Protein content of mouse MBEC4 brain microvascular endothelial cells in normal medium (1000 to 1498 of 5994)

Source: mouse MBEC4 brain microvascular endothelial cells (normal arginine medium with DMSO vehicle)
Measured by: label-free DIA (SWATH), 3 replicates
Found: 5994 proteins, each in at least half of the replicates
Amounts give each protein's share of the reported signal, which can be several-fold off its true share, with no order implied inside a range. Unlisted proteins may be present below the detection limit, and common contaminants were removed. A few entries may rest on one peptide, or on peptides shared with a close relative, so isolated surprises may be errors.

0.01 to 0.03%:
gene	protein
Abhd14b	Putative protein-lysine deacylase ABHD14B
Abi2/Abi1	Abl interactor 2
Acaca	Acetyl-CoA carboxylase 1
Acadm	Medium-chain specific acyl-CoA dehydrogenase, mitochondrial
Acadvl	Very long-chain specific acyl-CoA dehydrogenase, mitochondrial
Aco1	Cytoplasmic aconitate hydratase
Adsl	Adenylosuccinate lyase
Adss2	Adenylosuccinate synthetase isozyme 2
Aifm1	Apoptosis-inducing factor 1, mitochondrial
Aip	AH receptor-interacting protein
Ak1	Adenylate kinase isoenzyme 1
Ak3	GTP:AMP phosphotransferase AK3, mitochondrial
Akap12	A-kinase anchor protein 12
Anp32a	Acidic leucine-rich nuclear phosphoprotein 32 family member A
Anxa11	Annexin A11
Ap1b1	AP-1 complex subunit beta-1
Ap1g1	AP-1 complex subunit gamma-1
Ap1m1	AP-1 complex subunit mu-1
Ap2a1	AP-2 complex subunit alpha-1
Ap3d1	AP-3 complex subunit delta-1
Apeh	Acylamino-acid-releasing enzyme
Apmap	Adipocyte plasma membrane-associated protein
Arf6	ADP-ribosylation factor 6
Arfip1	Arfaptin-1
Arhgap1	Rho GTPase-activating protein 1
Arhgap22	Rho GTPase-activating protein 22
Arhgef2	Rho guanine nucleotide exchange factor 2
Arpc5l	Actin-related protein 2/3 complex subunit 5-like protein
Asah1	Acid ceramidase
Atad1	Outer mitochondrial transmembrane helix translocase
Atad3a	ATPase family AAA domain-containing protein 3A
Atox1	Copper transport protein ATOX1
Atp1b1	Sodium/potassium-transporting ATPase subunit beta-1
Atp2a2	Sarcoplasmic/endoplasmic reticulum calcium ATPase 2
Atp5mj	ATP synthase F(0) complex subunit j, mitochondrial
Atp5mk	ATP synthase F(0) complex subunit k, mitochondrial
Atp5pf	ATP synthase peripheral stalk subunit F6, mitochondrial
Atp6v1b2	V-type proton ATPase subunit B, brain isoform
Atp6v1c1	V-type proton ATPase subunit C 1
Atp6v1e1	V-type proton ATPase subunit E 1
Atp6v1f	V-type proton ATPase subunit F
Atxn10	Ataxin-10
Atxn2l	Ataxin-2-like protein
Atxn7l3b	Ataxin-7-like protein 3B
Bag3	BAG family molecular chaperone regulator 3
Bag6	Large proline-rich protein BAG6
Bax	Apoptosis regulator BAX
Bcas2	Pre-mRNA-splicing factor SPF27
Bin1	Myc box-dependent-interacting protein 1
Bles03	UPF0696 protein C11orf68 homolog
Blvra	Biliverdin reductase A
Blvrb	Flavin reductase (NADPH)
Btaf1	B-TFIID TATA-box binding protein associated factor 1
Btf3l4	Transcription factor BTF3 homolog 4
Bud31	Protein BUD31 homolog
Bzw2	eIF5-mimic protein 1
Capg	Macrophage-capping protein
Caprin1	Caprin-1
Capza1	F-actin-capping protein subunit alpha-1
Carhsp1	Calcium-regulated heat stable protein 1
Cat	Catalase
Cbr2	Carbonyl reductase [NADPH] 2
Cbx1	Chromobox protein homolog 1
Ccar1	Cell division cycle and apoptosis regulator protein 1
Ccdc47	PAT complex subunit CCDC47
Cd2ap	CD2-associated protein
Cd47	Leukocyte surface antigen CD47
Cdc5l	Cell division cycle 5-like protein
Cfdp1	Craniofacial development protein 1
Cggbp1	CGG triplet repeat-binding protein 1
Chchd2	Coiled-coil-helix-coiled-coil-helix domain-containing protein 2
Chchd3	MICOS complex subunit Mic19
Chd4	Chromodomain-helicase-DNA-binding protein 4
Chmp4b	Charged multivesicular body protein 4b
Cisd2	CDGSH iron-sulfur domain-containing protein 2
Clint1	Clathrin interactor 1
Clpp	ATP-dependent Clp protease proteolytic subunit, mitochondrial
Cltb	Clathrin light chain B
Cndp2	Cytosolic non-specific dipeptidase
Cnot1	CCR4-NOT transcription complex subunit 1
Cops3	COP9 signalosome complex subunit 3
Copz1	Coatomer subunit zeta-1
Cotl1	Coactosin-like protein
Cpne3	Copine-3
Cpsf6	Cleavage and polyadenylation specificity factor subunit 6
Cpsf7	Cleavage and polyadenylation specificity factor subunit 7
Creld2	Protein disulfide isomerase Creld2
Crkl	Crk-like protein
Csde1	Cold shock domain-containing protein E1
Csnk2a2	Casein kinase II subunit alpha'
Csrp2	Cysteine and glycine-rich protein 2
Cstf2/Cstf2t	Cleavage stimulation factor subunit 2
Cth	Cystathionine gamma-lyase
Ctnnd1	Catenin delta-1
Cul3	Cullin-3
Custos	Protein CUSTOS
Cyb5a	Cytochrome b5
Cyb5b	Cytochrome b5 type B
Cyb5r1	NADH-cytochrome b5 reductase 1
Cycs	Cytochrome c, somatic
Cyfip1	Cytoplasmic FMR1-interacting protein 1
Cyp4f37	Cytochrome P450, family 4, subfamily f, polypeptide 37
Cyrib/Cyria	CYFIP-related Rac1 interactor B
Dcakd	Dephospho-CoA kinase domain-containing protein
Dctn1	Dynactin subunit 1
Ddah2	Putative hydrolase DDAH2
Ddx10	Probable ATP-dependent RNA helicase DDX10
Dennd10	DENN domain-containing protein 10
Denr	Density-regulated protein
Derl1	Derlin-1
Dhrs1	Dehydrogenase/reductase SDR family member 1
Dis3	Exosome complex exonuclease RRP44
Dkc1	H/ACA ribonucleoprotein complex subunit DKC1
Dnaja2	DnaJ homolog subfamily A member 2
Dnajb11	DnaJ homolog subfamily B member 11
Dnajc3	DnaJ homolog subfamily C member 3
Dnajc9	DnaJ homolog subfamily C member 9
Dnm3/Dnm2	Dynamin-3
Dnmt1	DNA (cytosine-5)-methyltransferase 1
Dnpep	Aspartyl aminopeptidase
Dnph1	5-hydroxymethyl-dUMP N-hydrolase
Dync1li2	Cytoplasmic dynein 1 light intermediate chain 2
Ebp	3-beta-hydroxysteroid-Delta(8),Delta(7)-isomerase
Echs1	Enoyl-CoA hydratase, mitochondrial
Eea1	Early endosome antigen 1
Eif2b3	Eukaryotic translation initiation factor 2B, subunit 3
Eif3g	Eukaryotic translation initiation factor 3 subunit G
Eif4g2	Eukaryotic translation initiation factor 4 gamma 2
Emc6	ER membrane protein complex subunit 6
Emd	Emerin
Eny2	Transcription and mRNA export factor ENY2
Epb41l3/Epb41/Epb41l1	Band 4.1-like protein 3
Ephx1	Epoxide hydrolase 1
Erlin2	Erlin-2
Ero1a	ERO1-like protein alpha
Erp44	Endoplasmic reticulum resident protein 44
Ethe1	Persulfide dioxygenase ETHE1, mitochondrial
Fads1	Acyl-CoA (8-3)-desaturase
Fam114a1	Protein Noxp20
Fam162a	Protein FAM162A
Fam50a/Fam50b	Protein FAM50A
Farsa	Phenylalanine--tRNA ligase alpha subunit
Fis1	Mitochondrial fission 1 protein
Fkbp9	Peptidyl-prolyl cis-trans isomerase FKBP9
Fth1	Ferritin heavy chain
G3bp2	Ras GTPase-activating protein-binding protein 2
Galk1	Galactokinase
Gapvd1	GTPase-activating protein and VPS9 domain-containing protein 1
Gatd3	Glutamine amidotransferase-like class 1 domain-containing protein 3, mitochondrial
Gclm	Glutamate--cysteine ligase regulatory subunit
Gcn1	Stalled ribosome sensor GCN1
Gfpt1	Glutamine--fructose-6-phosphate aminotransferase [isomerizing] 1
Gfus	GDP-L-fucose synthase
Ghitm	Growth hormone-inducible transmembrane protein
Gins4	DNA replication complex GINS protein SLD5
Glg1	Golgi apparatus protein 1
Gls	Glutaminase kidney isoform, mitochondrial
Gm2a	Ganglioside GM2 activator
Gmfb	Glia maturation factor beta
Gnai3	Guanine nucleotide-binding protein G(i) subunit alpha-3
Gnas	Guanine nucleotide-binding protein G(s) subunit alpha isoforms XLas
Gnl3	Guanine nucleotide-binding protein-like 3
Gps1	COP9 signalosome complex subunit 1
Gpt2	Alanine aminotransferase 2
Grpel1	GrpE protein homolog 1, mitochondrial
Gsta4	Glutathione S-transferase A4
Gtpbp4	GTP-binding protein 4
H2-K1	H-2 class I histocompatibility antigen, K-B alpha chain
Has1	Hyaluronan synthase 1
Hat1	Histone acetyltransferase type B catalytic subunit
Hdgfl3/Hdgfl2	Hepatoma-derived growth factor-related protein 3
Heatr3	HEAT repeat-containing protein 3
Hells	Lymphocyte-specific helicase
Herc2	E3 ubiquitin-protein ligase HERC2
Hexa	Beta-hexosaminidase subunit alpha
Hic2	Hypermethylated in cancer 2 protein
Hmga1	High mobility group protein HMG-I/HMG-Y
Hmgb3	High mobility group protein B3
Hmgn5	High mobility group nucleosome-binding domain-containing protein 5
Hnrnph2	Heterogeneous nuclear ribonucleoprotein H2
Hnrnpll	Heterogeneous nuclear ribonucleoprotein L-like
Hnrnpr	Heterogeneous nuclear ribonucleoprotein R
Hspa14	Heat shock 70 kDa protein 14
Hspa4l	Heat shock 70 kDa protein 4L
Hspb8	Heat shock protein beta-8
Idh3g	Isocitrate dehydrogenase [NAD] subunit gamma 1, mitochondrial
Ifitm3/Ifitm2	Interferon-induced transmembrane protein 3
Igf2bp1	Insulin-like growth factor 2 mRNA-binding protein 1
Igf2bp2	Insulin-like growth factor 2 mRNA-binding protein 2
Igf2bp3	Insulin-like growth factor 2 mRNA-binding protein 3
Inf2	Inverted formin-2
Ipo4	Importin-4
Ist1	IST1 homolog
Itga3	Integrin alpha-3
Itgav	Integrin alpha-V
Jpt2	Jupiter microtubule associated homolog 2
Kank2	KN motif and ankyrin repeat domain-containing protein 2
Kif11	Kinesin-like protein KIF11
Kif5c/Kif5a/Kif5b	Kinesin heavy chain isoform 5C
Klc2	Kinesin light chain 2
Klhdc4	Kelch domain-containing protein 4
Kpna2	Importin subunit alpha-1
Kpna3	Importin subunit alpha-4
Kpna6	Importin subunit alpha-7
Lamtor1	Ragulator complex protein LAMTOR1
Lancl2	LanC-like protein 2
Larp1	La-related protein 1
Larp4	La-related protein 4
Letm1	Mitochondrial proton/calcium exchanger protein
Lig1	DNA ligase 1
Lima1	LIM domain and actin-binding protein 1
Lims1	LIM and senescent cell antigen-like-containing domain protein 1
Lnpep	Leucyl-cystinyl aminopeptidase
Lpp	Lipoma-preferred partner homolog
Lrrc47	Leucine-rich repeat-containing protein 47
Luc7l2/Luc7l	Putative RNA-binding protein Luc7-like 2
Lypla1	Acyl-protein thioesterase 1
M6pr	Cation-dependent mannose-6-phosphate receptor
Map1lc3b/Map1lc3a	Microtubule-associated protein 1 light chain 3 beta
Map1s	Microtubule-associated protein 1S
Map2k1	Dual specificity mitogen-activated protein kinase kinase 1
Map2k2/Map2k1	Dual specificity mitogen-activated protein kinase kinase 2
Mapk14	Mitogen-activated protein kinase 14
Mapk3	Mitogen-activated protein kinase 3
Mat2a	S-adenosylmethionine synthase isoform type-2
Mcam	Cell surface glycoprotein MUC18
Mcmbp	Mini-chromosome maintenance complex-binding protein
Mcts1/Mcts2	Malignant T-cell-amplified sequence 1
Mcu	Calcium uniporter protein, mitochondrial
Me1	NADP-dependent malic enzyme
Me2	NAD-dependent malic enzyme, mitochondrial
Memo1	Protein MEMO1
Metap1	Methionine aminopeptidase 1
Mix23	Protein MIX23
Mlkl	Mixed lineage kinase domain-like protein
Mob1a/Mob1b	MOB kinase activator 1A
Mob4	MOB-like protein phocein
Mogs	Mannosyl-oligosaccharide glucosidase
Mpc2	Mitochondrial pyruvate carrier 2
Mprip	Myosin phosphatase Rho-interacting protein
Mpst	3-mercaptopyruvate sulfurtransferase
Mrpl14	Large ribosomal subunit protein uL14m
Mrpl20	Large ribosomal subunit protein bL20m
Mrpl45	Large ribosomal subunit protein mL45
Mrto4	mRNA turnover protein 4 homolog
Msmo1	Methylsterol monooxygenase 1
Mta2	Metastasis-associated protein MTA2
Mtch1	Mitochondrial carrier homolog 1
Mtch2	Mitochondrial carrier homolog 2
Mtdh	Protein LYRIC
Mtrex	Exosome RNA helicase MTR4
Mvp	Major vault protein
Myef2	Myelin expression factor 2
Myl3/Myl1	Myosin light chain 3
Naa20	N-alpha-acetyltransferase 20
Naa25	N-alpha-acetyltransferase 25, NatB auxiliary subunit
Napa	Alpha-soluble NSF attachment protein
Ncbp1	Nuclear cap-binding protein subunit 1
Nckap1	Nck-associated protein 1
Ncln	BOS complex subunit NCLN
Ndrg1	Protein NDRG1
Ndufa10	NADH dehydrogenase [ubiquinone] 1 alpha subcomplex subunit 10, mitochondrial
Ndufa5	NADH dehydrogenase [ubiquinone] 1 alpha subcomplex subunit 5
Ndufb10	NADH dehydrogenase [ubiquinone] 1 beta subcomplex subunit 10
Ndufb11	NADH dehydrogenase [ubiquinone] 1 beta subcomplex subunit 11, mitochondrial
Ndufb4	NADH dehydrogenase [ubiquinone] 1 beta subcomplex subunit 4
Ndufc2	NADH dehydrogenase [ubiquinone] 1 subunit C2
Ndufs4	NADH dehydrogenase [ubiquinone] iron-sulfur protein 4, mitochondrial
Ndufs6	NADH dehydrogenase [ubiquinone] iron-sulfur protein 6, mitochondrial
Ndufv1	NADH dehydrogenase [ubiquinone] flavoprotein 1, mitochondrial
Nectin2	Nectin-2
Nedd4	E3 ubiquitin-protein ligase NEDD4
Nfkb2	Nuclear factor NF-kappa-B p100 subunit
Nherf1	Na(+)/H(+) exchange regulatory cofactor NHE-RF1
Niban2	Protein Niban 2
Nip7	60S ribosome subunit biogenesis protein NIP7 homolog
Nmral1	NmrA-like family domain-containing protein 1
Nomo1	BOS complex subunit NOMO1
Nop2	28S rRNA (cytosine-C(5))-methyltransferase
Nploc4	Nuclear protein localization protein 4 homolog
Nrdc	Nardilysin
Nsf	Vesicle-fusing ATPase
Nsun2	RNA cytosine C(5)-methyltransferase NSUN2
Nt5c	5'(3')-deoxyribonucleotidase, cytosolic type
Nucb1	Nucleobindin-1
Nudcd1	NudC domain-containing protein 1
Nudt21	Cleavage and polyadenylation specificity factor subunit 5
Nudt5	ADP-sugar pyrophosphatase
Nup205	Nucleoporin 205
Nup43	Nucleoporin Nup43
Nup50	Nuclear pore complex protein Nup50
Nxf1	Nuclear RNA export factor 1
Nxf3	Nuclear RNA export factor 3
Ogt	UDP-N-acetylglucosamine--peptide N-acetylglucosaminyltransferase 110 kDa subunit
Osbp	Oxysterol-binding protein 1
Ostc	Oligosaccharyltransferase complex subunit OSTC
P4ha1	Prolyl 4-hydroxylase subunit alpha-1
Pak1ip1	p21-activated protein kinase-interacting protein 1
Parp1	Poly [ADP-ribose] polymerase 1
Parva	Alpha-parvin
Pdcd5	Programmed cell death protein 5
Pdcd6	Programmed cell death protein 6
Pdk3	[Pyruvate dehydrogenase (acetyl-transferring)] kinase isozyme 3, mitochondrial
Pdlim5	PDZ and LIM domain protein 5
Pdlim7	PDZ and LIM domain protein 7
Pea15	Astrocytic phosphoprotein PEA-15
Pfas	Phosphoribosylformylglycinamidine synthase
Pfkl	ATP-dependent 6-phosphofructokinase, liver type
Pgam5	Serine/threonine-protein phosphatase PGAM5, mitochondrial
Pgm2	Phosphopentomutase
Phf5a	PHD finger-like domain-containing protein 5A
Phpt1	14 kDa phosphohistidine phosphatase
Pigg	GPI ethanolamine phosphate transferase 2
Pin1	Peptidyl-prolyl cis-trans isomerase NIMA-interacting 1
Pitpnb	Phosphatidylinositol transfer protein beta isoform
Pitrm1	Presequence protease, mitochondrial
Plcb3	1-phosphatidylinositol 4,5-bisphosphate phosphodiesterase beta-3
Pld3	5'-3' exonuclease PLD3
Plgrkt	Plasminogen receptor (KT)
Plin3	Perilipin-3
Plod3	Multifunctional procollagen lysine hydroxylase and glycosyltransferase LH3
Pnn	Pinin
Pnp	Purine nucleoside phosphorylase
Pola1	DNA polymerase alpha catalytic subunit
Pola2	DNA polymerase alpha subunit B
Pold2	DNA polymerase delta subunit 2
Polr2a	DNA-directed RNA polymerase II subunit RPB1
Polr2c	DNA-directed RNA polymerase II subunit RPB3
Por	NADPH--cytochrome P450 reductase
Ppil1	Peptidyl-prolyl cis-trans isomerase-like 1
Ppp1cb	Serine/threonine-protein phosphatase PP1-beta catalytic subunit
Ppp1cc	Serine/threonine-protein phosphatase PP1-gamma catalytic subunit
Ppp1r12a	Protein phosphatase 1 regulatory subunit 12A
Ppp2r2a	Serine/threonine-protein phosphatase 2A 55 kDa regulatory subunit B alpha isoform
Ppp2r5d	Serine/threonine-protein phosphatase 2A 56 kDa regulatory subunit
Ppp6c	Serine/threonine-protein phosphatase 6 catalytic subunit
Ppwd1	Peptidylprolyl isomerase domain and WD repeat-containing protein 1
Praf2	PRA1 family protein 2
Prkaa1	5'-AMP-activated protein kinase catalytic subunit alpha-1
Prkar1a	cAMP-dependent protein kinase type I-alpha regulatory subunit
Prpf3	U4/U6 small nuclear ribonucleoprotein Prp3
Prpf40a	Pre-mRNA-processing factor 40 homolog A
Prpf6	Pre-mRNA-processing factor 6
Prrc2c	Protein PRRC2C
Psmd9	26S proteasome non-ATPase regulatory subunit 9
Psme2	Proteasome activator complex subunit 2
Psmg1	Proteasome assembly chaperone 1
Pspc1	Paraspeckle component 1
Ptbp3	Polypyrimidine tract-binding protein 3
Ptpa	Serine/threonine-protein phosphatase 2A activator
Ptpn11	Tyrosine-protein phosphatase non-receptor type 11
Pygm/Pygb	Glycogen phosphorylase, muscle form
Qars1	Glutamine--tRNA ligase
Qdpr	Dihydropteridine reductase
Qki	KH domain-containing RNA-binding protein QKI
Rab10	Ras-related protein Rab-10
Rab18	Ras-related protein Rab-18
Rab8b	Ras-related protein Rab-8B
Rabgap1	Rab GTPase-activating protein 1
Rad23a	UV excision repair protein RAD23 homolog A
Rae1	mRNA export factor
Rala	Ras-related protein Ral-A
Ranbp2	E3 SUMO-protein ligase RanBP2
Rap1gds1	Rap1 GTPase-GDP dissociation stimulator 1
Rap2a/Rap2b/Rap2c	Ras-related protein Rap-2a
Raver1	Ribonucleoprotein PTB-binding 1
Rbm14	RNA-binding protein 14
Rbm17	Splicing factor 45
Rbms2	RNA-binding motif, single-stranded-interacting protein 2
Rcc1	Regulator of chromosome condensation
Rexo2	Oligoribonuclease, mitochondrial
Rfc2	Replication factor C subunit 2
Rfc3	Replication factor C subunit 3
Rfc5	Replication factor C subunit 5
Rheb	GTP-binding protein Rheb
Rhog	Rho-related GTP-binding protein RhoG
Rpa3	Replication protein A 14 kDa subunit
Rpl22l1	Ribosomal protein eL22-like 1
Rps6ka3/Rps6ka1/Rps6ka2	Ribosomal protein S6 kinase alpha-3
Rrbp1	Ribosome-binding protein 1
Rrm1	Ribonucleoside-diphosphate reductase large subunit
Rsl1d1	Ribosomal L1 domain-containing protein 1
Rsu1	Ras suppressor protein 1
Rwdd1	RWD domain-containing protein 1
S100a13	Protein S100-A13
Samm50	Sorting and assembly machinery component 50 homolog
Scarb1	Scavenger receptor class B member 1
Scp2	Sterol carrier protein 2
Scpep1	Retinoid-inducible serine carboxypeptidase
Scrn1	Secernin-1
Sdf2l1	Stromal cell-derived factor 2-like protein 1
Sec11a	Signal peptidase complex catalytic subunit SEC11A
Sec13	Protein SEC13 homolog
Sec16a	Protein transport protein Sec16A
Sec23ip	SEC23-interacting protein
Sec62	Translocation protein SEC62
Sec63	Translocation protein SEC63 homolog
Sephs1	Selenide, water dikinase 1
Septin9	Septin-9
Setd7	Histone-lysine N-methyltransferase SETD7
Sf3b6	Splicing factor 3B subunit 6
Sfxn3	Sideroflexin-3
Sgpl1	Sphingosine-1-phosphate lyase 1
Sh3gl2/Sh3gl1	Endophilin-A1
Shmt1	Serine hydroxymethyltransferase, cytosolic
Slc12a4	Solute carrier family 12 member 4
Slc25a10	Mitochondrial dicarboxylate carrier
Slc25a12	Electrogenic aspartate/glutamate antiporter SLC25A12, mitochondrial
Slc25a24	Mitochondrial adenyl nucleotide antiporter SLC25A24
Slk	STE20-like serine/threonine-protein kinase
Smarca1/Smarca5	SWI/SNF-related matrix-associated actin-dependent regulator of chromatin subfamily A member 1
Smc1a	Structural maintenance of chromosomes protein 1A
Smchd1	Structural maintenance of chromosomes flexible hinge domain-containing protein 1
Snrnp40	U5 small nuclear ribonucleoprotein 40 kDa protein
Sntb2	Beta-2-syntrophin
Snw1	SNW domain-containing protein 1
Snx1/Snx2	Sorting nexin-1
Snx6	Sorting nexin-6
Sod2	Superoxide dismutase [Mn], mitochondrial
Son	Protein SON
Sord	Sorbitol dehydrogenase
Spcs3	Signal peptidase complex subunit 3
Sptan1	Spectrin alpha chain, non-erythrocytic 1
Sptbn1	Spectrin beta chain, non-erythrocytic 1
Srp54	Signal recognition particle subunit SRP54
Srp68	Signal recognition particle subunit SRP68
Srsf11	Serine and arginine-rich splicing factor 11
Srsf9	Serine/arginine-rich splicing factor 9
Ssbp1	Single-stranded DNA-binding protein, mitochondrial
Ssr4	Translocon-associated protein subunit delta
Strbp	Spermatid perinuclear RNA-binding protein
Strip1	Striatin-interacting protein 1
Stub1	E3 ubiquitin-protein ligase CHIP
Sumo1	Small ubiquitin-related modifier 1
Syap1	Synapse-associated protein 1
Tamm41	Phosphatidate cytidylyltransferase, mitochondrial
Tbcb	Tubulin-folding cofactor B
Tcirg1	V-type proton ATPase subunit a
Tcof1	Treacle protein
Tes	Testin
Tfg	TFG protein
Thop1	Thimet oligopeptidase
Tia1/Tial1	Cytotoxic granule associated RNA binding protein TIA1
Timm50	Mitochondrial import inner membrane translocase subunit TIM50
Timm9	Mitochondrial import inner membrane translocase subunit Tim9
Tm9sf4	Transmembrane 9 superfamily member 4
Tmco5b	Transmembrane and coiled-coil domain-containing protein 5B
Tmed5	Transmembrane emp24 domain-containing protein 5
Tmem14c	Transmembrane protein 14C
Tmem33	Transmembrane protein 33
Tnks1bp1	182 kDa tankyrase-1-binding protein
Tnpo2	Transportin-2
Tnpo3	Transportin-3
Tns3	Tensin-3
Tomm70	Mitochondrial import receptor subunit TOM70
Tor1aip1	Torsin-1A-interacting protein 1
Tpd52l2	Tumor protein D54
Tpp1	Tripeptidyl-peptidase 1
Traf2	TNF receptor-associated factor 2
Trir	Telomerase RNA component interacting RNase
Trmt112	Multifunctional methyltransferase subunit TRM112-like protein
Tsfm	Elongation factor Ts, mitochondrial
Tsn	Translin
Tspo	Translocator protein
Ttll12	Tubulin--tyrosine ligase-like protein 12
Tubg1/Tubg2	Tubulin gamma-1 chain
Twsg1	Twisted gastrulation protein homolog 1
U2af1	Splicing factor U2AF 35 kDa subunit
Uba3	NEDD8-activating enzyme E1 catalytic subunit
Ubap2l	Ubiquitin-associated protein 2-like
Ubl4a	Ubiquitin-like protein 4A
Ublcp1	Ubiquitin-like domain-containing CTD phosphatase 1
Ubqln1	Ubiquilin-1
Ubxn1	UBX domain-containing protein 1
Uchl5	Ubiquitin carboxyl-terminal hydrolase isozyme L5
Ufc1	Ubiquitin-fold modifier-conjugating enzyme 1
Ufd1	Ubiquitin recognition factor in ER-associated degradation protein 1
Ufsp2	Ufm1-specific protease 2
Uggt1	UDP-glucose:glycoprotein glucosyltransferase 1
Ugp2	UTP--glucose-1-phosphate uridylyltransferase
Uqcr10	Cytochrome b-c1 complex subunit 9
Uqcrh	Cytochrome b-c1 complex subunit 6, mitochondrial
Usp10	Ubiquitin carboxyl-terminal hydrolase 10
Usp39	Ubiquitin carboxyl-terminal hydrolase 39
Usp4	Ubiquitin carboxyl-terminal hydrolase 4
Utp20	Small subunit processome component 20 homolog
Vps25	Vacuolar protein-sorting-associated protein 25
Vps4a	Vacuolar protein sorting-associated protein 4A
Vps4b	Vacuolar protein sorting-associated protein 4B
Wasf2	Actin-binding protein WASF2
Wdr12	Ribosome biogenesis protein WDR12
Wdr36	WD repeat domain 36
Wdr43	WD repeat-containing protein 43
Wdr77	Methylosome protein WDR77
Wipi2	WD repeat domain phosphoinositide-interacting protein 2
Xpnpep1	Xaa-Pro aminopeptidase 1
Xrn2	5'-3' exoribonuclease 2
Ythdf2	YTH domain-containing family protein 2
Zranb2	Zinc finger Ran-binding domain-containing protein 2